# Golgi SNAP receptor complex member 2 (gosr2) in Danio rerio [Q7T366]

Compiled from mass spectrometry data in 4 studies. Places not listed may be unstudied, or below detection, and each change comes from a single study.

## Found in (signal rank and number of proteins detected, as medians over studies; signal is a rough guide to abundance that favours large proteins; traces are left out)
• sperm: rank 1400 of 4700 (1 study)
• liver: rank 2100 of 5200 (1 study)
• larval trunk: rank 2800 of 5700 (1 study)
• atrium: rank 3100 of 5300 (1 study)
• ventricle: rank 3200 of 5000 (1 study)